**Zinc finger and BTB domain-containing protein 25 (ZBTB25), Homo sapiens**

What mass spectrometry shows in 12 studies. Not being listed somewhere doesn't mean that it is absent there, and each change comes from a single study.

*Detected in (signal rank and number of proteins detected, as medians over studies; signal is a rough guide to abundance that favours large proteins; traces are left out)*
A549 cells (Homo sapiens with Influenza B virus) [#3500 of 5300 (1 study)]
A549 cells (Homo sapiens with Influenza A virus) [#3900 of 5600 (1 study)]
embryonic stem cells [#4400 of 7200 (1 study)]
D283 Med cells [#5300 of 9600 (1 study)]
prostate cancer cells [#5400 of 9600 (1 study)]
induced pluripotent stem cells [#4900 of 7900 (1 study)]
iPSC-derived cardiomyocytes [#6000 of 11000 (1 study)]

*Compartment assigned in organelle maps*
nucleus [NCI-H1568 cells]

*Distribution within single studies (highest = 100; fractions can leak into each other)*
fractions of neural stem cells: cytosol 100, whole 67, nucleus 14

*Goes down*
human SW1222 colorectal cancer cells; acidic pH 6.4 vs pH 7.4, both in hypoxia: quantified only in hypoxia pH 7.4 (n=3)
human naive pluripotent stem cells differentiated in 2D culture toward trophectoderm; 2% DMSO vs N2B27 medium without DMSO: 1.7x

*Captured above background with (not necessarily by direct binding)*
anti-GFP nanobody pull-downs from nuclear extracts of human U2OS cells; YFP-PML pull-down vs wild-type control pull-down, both untreated: 2.3x (n=4)
anti-GFP nanobody pull-downs from nuclear extracts of human U2OS cells; YFP-PML pull-down vs wild-type control pull-down, both treated with 1 uM arsenic for 2 h: quantified only in YFP-PML arsenic (n=4)
immunoprecipitates from human U2OS cells; anti-SUMO2/3 IP vs control IgG IP, in wild-type cells: quantified only in WT SUMO2/3 IP (n=3)
immunoprecipitates from human U2OS cells; anti-SUMO2/3 IP vs control IgG IP, in SENP3 knockout cells: quantified only in KO SUMO2/3 IP (n=3)

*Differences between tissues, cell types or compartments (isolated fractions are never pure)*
human neural stem cells; nucleus vs whole cell input: 3.8x lower (n=4)
human neural stem cells; nucleus vs cytosol: 6.7x lower (n=4)